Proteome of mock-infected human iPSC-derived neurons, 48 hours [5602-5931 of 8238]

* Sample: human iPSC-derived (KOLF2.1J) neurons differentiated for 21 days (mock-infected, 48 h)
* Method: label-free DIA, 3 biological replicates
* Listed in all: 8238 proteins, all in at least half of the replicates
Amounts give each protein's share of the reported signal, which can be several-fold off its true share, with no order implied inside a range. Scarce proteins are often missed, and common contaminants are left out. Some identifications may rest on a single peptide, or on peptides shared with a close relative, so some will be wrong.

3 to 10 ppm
gene,protein
ACTR6,Actin-related protein 6
ACVR1,Activin receptor type-1
ACVR2B,Activin receptor type-2B
ADAM12,Disintegrin and metalloproteinase domain-containing protein 12
ADCY3,Adenylate cyclase type 3
ADCY5,Adenylate cyclase type 5
AFF4,AF4/FMR2 family member 4
AFG2B,ATPase family gene 2 protein homolog B
AGPAT3,1-acyl-sn-glycerol-3-phosphate acyltransferase gamma
AK6,Adenylate kinase isoenzyme 6
AKAP13,A-kinase anchor protein 13
AKT2,RAC-beta serine/threonine-protein kinase
ALG12,"Dol-P-Man:Man(7)GlcNAc(2)-PP-Dol alpha-1,6-mannosyltransferase"
ANKRD13C-DT,Putative uncharacterized protein ANKRD13C-DT
AP5M1,AP-5 complex subunit mu-1
APBB2,Amyloid beta precursor protein binding family B member 2
APH1A,Gamma-secretase subunit APH-1A
APTX,Aprataxin
ARHGEF16,Rho guanine nucleotide exchange factor 16
ARMC5,Armadillo repeat-containing protein 5
ARSK,Arylsulfatase K
ASPHD1,Aspartate beta-hydroxylase domain-containing protein 1
ATF7IP,Activating transcription factor 7-interacting protein 1
BACH1,Transcription regulator protein BACH1
BAD,Bcl2-associated agonist of cell death
BAG2,BAG family molecular chaperone regulator 2
BBS7,BBSome complex member BBS7
BCKDK,Branched-chain alpha-ketoacid dehydrogenase kinase
BCL7C,B-cell CLL/lymphoma 7 protein family member C
BECN1,Beclin-1
BEND3,BEN domain-containing protein 3
BET1,BET1 homolog
BMP3,Bone morphogenetic protein 3
BRMS1L,Breast cancer metastasis-suppressor 1-like protein
BTD,Biotinidase
BUD13,BUD13 homolog
C1orf43,Protein C1orf43
C2orf49,Ashwin
C3orf38,Uncharacterized protein C3orf38
CALB2,Calretinin
CAPN10,Calpain-10
CAPN15,Calpain-15
CCDC71,Coiled-coil domain-containing protein 71
CCDC88C,Protein Daple
CCSER1,Serine-rich coiled-coil domain-containing protein 1
CDK2,Cyclin-dependent kinase 2
CHD1,Chromodomain-helicase-DNA-binding protein 1
CLEC16A,Protein CLEC16A
CLP1,Polyribonucleotide 5'-hydroxyl-kinase Clp1
CMTM3,CKLF-like MARVEL transmembrane domain-containing protein 3
CNNM3,Metal transporter CNNM3
CNOT4,CCR4-NOT transcription complex subunit 4
COG7,Conserved oligomeric Golgi complex subunit 7
COL18A1,Collagen alpha-1(XVIII) chain
COMMD10,COMM domain-containing protein 10
COMMD9,COMM domain-containing protein 9
COX16,"Cytochrome c oxidase assembly protein COX16 homolog, mitochondrial"
CRIPT,Cysteine-rich PDZ-binding protein
CRTAP,Cartilage-associated protein
CTSF,Cathepsin F
CUL9,Cullin-9
CWC15,Spliceosome-associated protein CWC15 homolog
CXXC1,CXXC-type zinc finger protein 1
CYB5D2,Neuferricin
CYP2U1,Cytochrome P450 2U1
DAGLA,Diacylglycerol lipase-alpha
DBNDD1,Dysbindin domain-containing protein 1
DDX19B,ATP-dependent RNA helicase DDX19B
DHX35,Probable ATP-dependent RNA helicase DHX35
DHX40,Probable ATP-dependent RNA helicase DHX40
DHX8,ATP-dependent RNA helicase DHX8
DIPK1B,Divergent protein kinase domain 1B
DMD,Dystrophin
DNAAF10,Dynein axonemal assembly factor 10
DNTTIP2,Deoxynucleotidyltransferase terminal-interacting protein 2
DOC2A,Double C2-like domain-containing protein alpha
DOLK,Dolichol kinase
DPY30,Protein dpy-30 homolog
DSP,Desmoplakin
ECE1,Endothelin-converting enzyme 1
ELOF1,Transcription elongation factor 1 homolog
EMC9,ER membrane protein complex subunit 9
EMSY,BRCA2-interacting transcriptional repressor EMSY
ENTPD4,Ectonucleoside triphosphate diphosphohydrolase 4
EPB41L4A,Band 4.1-like protein 4A
EPHX2,Bifunctional epoxide hydrolase 2
ESRRG,Estrogen-related receptor gamma
F2R,Proteinase-activated receptor 1
FAM107B,Protein FAM107B
FAM120C,Constitutive coactivator of PPAR-gamma-like protein 2
FAM151B,Protein FAM151B
FAM167A,Protein FAM167A
FAM200C,Protein FAM200C
FBXO38,F-box only protein 38
FEM1B,Protein fem-1 homolog B
FGF12,Fibroblast growth factor 12
FGF2,Fibroblast growth factor 2
FGFBP3,Fibroblast growth factor-binding protein 3
FKRP,Ribitol 5-phosphate transferase FKRP
FNDC10,Fibronectin type III domain-containing protein 10
GALNT17,Polypeptide N-acetylgalactosaminyltransferase 17
GBA3,Cytosolic beta-glucosidase
GCSH,"Glycine cleavage system H protein, mitochondrial"
GEMIN6,Gem-associated protein 6
GEMIN8,Gem-associated protein 8
GHDC,GH3 domain-containing protein
GLT8D1,Glycosyltransferase 8 domain-containing protein 1
GNL2,Nucleolar GTP-binding protein 2
GNL3L,Guanine nucleotide-binding protein-like 3-like protein
GPR155,Lysosomal cholesterol signaling protein
GREB1L,GREB1-like protein
GTPBP10,GTP-binding protein 10
GTPBP6,Putative GTP-binding protein 6
H6PD,GDH/6PGL endoplasmic bifunctional protein
HACD2,Very-long-chain (3R)-3-hydroxyacyl-CoA dehydratase 2
HAT1,Histone acetyltransferase type B catalytic subunit
HCN2,Potassium/sodium hyperpolarization-activated cyclic nucleotide-gated channel 2
HDAC5,Histone deacetylase 5
HGSNAT,Heparan-alpha-glucosaminide N-acetyltransferase
HIC2,Hypermethylated in cancer 2 protein
HMGCLL1,"3-hydroxy-3-methylglutaryl-CoA lyase, cytoplasmic"
HMGCR,3-hydroxy-3-methylglutaryl-coenzyme A reductase
HYPK,Huntingtin-interacting protein K
IFT70A/IFT70B,Intraflagellar transport protein 70A
IGDCC3,Immunoglobulin superfamily DCC subclass member 3
IGSF9B,Protein turtle homolog B
IL18R1,Interleukin-18 receptor 1
INPP5J,"Phosphatidylinositol 4,5-bisphosphate 5-phosphatase A"
INPPL1,"Phosphatidylinositol 3,4,5-trisphosphate 5-phosphatase 2"
INTS10,Integrator complex subunit 10
INTS15,Integrator complex subunit 15
INTS4,Integrator complex subunit 4
INTS8,Integrator complex subunit 8
INTS9,Integrator complex subunit 9
ITPKC,Inositol-trisphosphate 3-kinase C
ITSN2,Intersectin-2
JMY,Junction-mediating and -regulatory protein
JUND,Transcription factor JunD
KBTBD4,Kelch repeat and BTB domain-containing protein 4
KBTBD7,Kelch repeat and BTB domain-containing protein 7
KCNJ5/KCNJ3,G protein-activated inward rectifier potassium channel 4
KDM1B,Lysine-specific histone demethylase 2
KDM2B,Lysine-specific demethylase 2B
KIAA1191,Putative monooxygenase p33MONOX
KIAA1217,Sickle tail protein homolog
KLHDC8A,Kelch domain-containing protein 8A
KLHL11,Kelch-like protein 11
KLHL18,Kelch-like protein 18
LACTB2,Endoribonuclease LACTB2
LAGE3,EKC/KEOPS complex subunit LAGE3
LEO1,RNA polymerase-associated protein LEO1
LEPROTL1,Leptin receptor overlapping transcript-like 1
LIG1,DNA ligase 1
LMBR1,Limb region 1 protein homolog
LRRC4C,Leucine-rich repeat-containing protein 4C
LRRTM1,Leucine-rich repeat transmembrane neuronal protein 1
LYAR,Cell growth-regulating nucleolar protein
LZTR1,Leucine-zipper-like transcriptional regulator 1
MAN1A2,"Mannosyl-oligosaccharide 1,2-alpha-mannosidase IB"
MAP2K5,Dual specificity mitogen-activated protein kinase kinase 5
MAP3K10,Mitogen-activated protein kinase kinase kinase 10
MAPK4,Mitogen-activated protein kinase 4
MBD1,Methyl-CpG-binding domain protein 1
MCM3AP,Germinal-center associated nuclear protein
MCOLN1,Mucolipin-1
MED20,Mediator of RNA polymerase II transcription subunit 20
MELK,Maternal embryonic leucine zipper kinase
METTL21A,Protein N-lysine methyltransferase METTL21A
MFSD3,Major facilitator superfamily domain-containing protein 3
MINDY2,Ubiquitin carboxyl-terminal hydrolase MINDY-2
MLLT1,Protein ENL
MOB3B,MOB kinase activator 3B
MPND,MPN domain-containing protein
MPP7,MAGUK p55 subfamily member 7
MRGBP,MRG/MORF4L-binding protein
MRNIP,MRN complex-interacting protein
MRPL32,Large ribosomal subunit protein bL32m
MRPL42,Large ribosomal subunit protein mL42
MSL1,Male-specific lethal 1 homolog
MTA3,Metastasis-associated protein MTA3
MTG1,Mitochondrial ribosome-associated GTPase 1
MTHFD2L,"Bifunctional methylenetetrahydrofolate dehydrogenase/cyclohydrolase 2, mitochondrial"
MTO1,"5-taurinomethyluridine-[tRNA] synthase subunit MTO1, mitochondrial"
MTSS2,Protein MTSS 2
MUL1,Mitochondrial ubiquitin ligase activator of NFKB 1
MYT1,Myelin transcription factor 1
NDC1,Nucleoporin NDC1
NDEL1,Nuclear distribution protein nudE-like 1
NDUFA3,NADH dehydrogenase [ubiquinone] 1 alpha subcomplex subunit 3
NECAB1,N-terminal EF-hand calcium-binding protein 1
NELL1,Protein kinase C-binding protein NELL1
NFYC,Nuclear transcription factor Y subunit gamma
NGFR,Tumor necrosis factor receptor superfamily member 16
NIP7,60S ribosome subunit biogenesis protein NIP7 homolog
NOCT,Nocturnin
NPRL3,GATOR1 complex protein NPRL3
NPTX1,Neuronal pentraxin-1
NRP2,Neuropilin-2
NTAQ1,Protein N-terminal glutamine amidohydrolase
NUB1,NEDD8 ultimate buster 1
OSBPL7,Oxysterol-binding protein-related protein 7
OSTF1,Osteoclast-stimulating factor 1
PAK1IP1,p21-activated protein kinase-interacting protein 1
PARD3,Partitioning defective 3 homolog
PARN,Poly(A)-specific ribonuclease PARN
PCBD1,Pterin-4-alpha-carbinolamine dehydratase
PCDHB11,Protocadherin beta-11
PCDHB16,Protocadherin beta-16
PCSK1N,ProSAAS
PEAK1,Inactive tyrosine-protein kinase PEAK1
PEMT,Phosphatidylethanolamine N-methyltransferase
PEX13,Peroxisomal membrane protein PEX13
PHAX,Phosphorylated adapter RNA export protein
PIGO,"GPI ethanolamine phosphate transferase 3, catalytic subunit"
PIK3CB,"Phosphatidylinositol 4,5-bisphosphate 3-kinase catalytic subunit beta isoform"
PIR,Pirin
PLA2G6,85/88 kDa calcium-independent phospholipase A2
PLEKHO1,Pleckstrin homology domain-containing family O member 1
PNMA8C,Paraneoplastic antigen-like protein 8C
POLR3B,DNA-directed RNA polymerase III subunit RPC2
POLR3C,DNA-directed RNA polymerase III subunit RPC3
POLRMT,"DNA-directed RNA polymerase, mitochondrial"
POMT1,Protein O-mannosyl-transferase 1
POU4F1,"POU domain, class 4, transcription factor 1"
PPP1R12C,Protein phosphatase 1 regulatory subunit 12C
PPP2R2C,Serine/threonine-protein phosphatase 2A 55 kDa regulatory subunit B gamma isoform
PRKCZ,Protein kinase C zeta type
PRMT7,Protein arginine N-methyltransferase 7
PRSS3,Trypsin-3
PSD,PH and SEC7 domain-containing protein 1
PSMG4,Proteasome assembly chaperone 4
PTGIS,Prostacyclin synthase
PTOV1/MED25,Prostate tumor-overexpressed gene 1 protein
RAB36,Ras-related protein Rab-36
RAC2,Ras-related C3 botulinum toxin substrate 2
RAI1,Retinoic acid-induced protein 1
RALGPS1,Ras-specific guanine nucleotide-releasing factor RalGPS1
RAVER1,Ribonucleoprotein PTB-binding 1
RBMS3,"RNA-binding motif, single-stranded-interacting protein 3"
RERE,Arginine-glutamic acid dipeptide repeats protein
RHOQ,Rho-related GTP-binding protein RhoQ
RIC1,Guanine nucleotide exchange factor subunit RIC1
RING1,E3 ubiquitin-protein ligase RING1
RNASEH2A,Ribonuclease H2 subunit A
RND3,Rho-related GTP-binding protein RhoE
RNF113B/RNF113A,RING finger protein 113B
RNF130,E3 ubiquitin-protein ligase RNF130
RNF5,E3 ubiquitin-protein ligase RNF5
ROCK1,Rho-associated protein kinase 1
RPIA,Ribose-5-phosphate isomerase
RRP8,Ribosomal RNA-processing protein 8
RTF2,Replication termination factor 2
RTN2,Reticulon-2
RXRB,Retinoic acid receptor RXR-beta
SAMD1,Sterile alpha motif domain-containing protein 1
SAP130,Histone deacetylase complex subunit SAP130
SCUBE1,"Signal peptide, CUB and EGF-like domain-containing protein 1"
SCUBE3,"Signal peptide, CUB and EGF-like domain-containing protein 3"
SEC24D,Protein transport protein Sec24D
SELENON,Selenoprotein N
SEMA3E,Semaphorin-3E
SEMA6A,Semaphorin-6A
SEPSECS,O-phosphoseryl-tRNA(Sec) selenium transferase
SERGEF,Secretion-regulating guanine nucleotide exchange factor
SERINC5,Serine incorporator 5
SFXN2,Sideroflexin-2
SH3RF1,E3 ubiquitin-protein ligase SH3RF1
SIDT2,SID1 transmembrane family member 2
SLC22A15,Solute carrier family 22 member 15
SLC27A1,Long-chain fatty acid transport protein 1
SLC2A6,"Solute carrier family 2, facilitated glucose transporter member 6"
SLC30A6,Zinc transporter 6
SLC35C1,GDP-fucose transporter 1
SLC39A7,Zinc transporter SLC39A7
SLC7A3,Cationic amino acid transporter 3
SLC8A3,Sodium/calcium exchanger 3
SMC2,Structural maintenance of chromosomes protein 2
SMC5,Structural maintenance of chromosomes protein 5
SMC6,Structural maintenance of chromosomes protein 6
SMIM20,Small integral membrane protein 20
SNRK,SNF-related serine/threonine-protein kinase
SNX14,Sorting nexin-14
SNX19,Sorting nexin-19
SPATA2L,Spermatogenesis-associated protein 2-like protein
SPECC1,Cytospin-B
STK11,Serine/threonine-protein kinase STK11
STRADA,STE20-related kinase adapter protein alpha
SYT6,Synaptotagmin-6
TADA2B,Transcriptional adapter 2-beta
TAF6L,TAF6-like RNA polymerase II p300/CBP-associated factor-associated factor 65 kDa subunit 6L
TBC1D14,TBC1 domain family member 14
THBS1,Thrombospondin-1
TIMM10,Mitochondrial import inner membrane translocase subunit Tim10
TIMM9,Mitochondrial import inner membrane translocase subunit Tim9
TLK1/TLK2,Serine/threonine-protein kinase tousled-like 1
TMEM120B,Transmembrane protein 120B
TMEM186,Transmembrane protein 186
TMEM214,Transmembrane protein 214
TMEM223,Transmembrane protein 223
TMEM50A,Transmembrane protein 50A
TMEM63C,Osmosensitive cation channel TMEM63C
TOP3B,DNA topoisomerase 3-beta-1
TRABD,TraB domain-containing protein
TRAK1,Trafficking kinesin-binding protein 1
TRIM13,E3 ubiquitin-protein ligase TRIM13
TRMT61A,tRNA (adenine(58)-N(1))-methyltransferase catalytic subunit TRMT61A
TTC21B,Tetratricopeptide repeat protein 21B
TTC33,Tetratricopeptide repeat protein 33
TTN/ZC3H13,Titin
UNC5B,Netrin receptor UNC5B
UNC5D,Netrin receptor UNC5D
UNK,RING finger protein unkempt homolog
URB2,Unhealthy ribosome biogenesis protein 2 homolog
URGCP,Up-regulator of cell proliferation
URM1,Ubiquitin-related modifier 1
VPS37D,Vacuolar protein sorting-associated protein 37D
WAPL,Wings apart-like protein homolog
WASHC2C,WASH complex subunit 2C
WDCP,WD repeat and coiled-coil-containing protein
WDR19,WD repeat-containing protein 19
WDR35,WD repeat-containing protein 35
WDR55,WD repeat-containing protein 55
WIZ,Protein Wiz
WTAP,Pre-mRNA-splicing regulator WTAP
ZBTB16,Zinc finger and BTB domain-containing protein 16
ZC3HAV1,Zinc finger CCCH-type antiviral protein 1
ZDHHC21,Palmitoyltransferase ZDHHC21
ZNF462,Zinc finger protein 462
ZNF629,Zinc finger protein 629
ZNF689,Zinc finger protein 689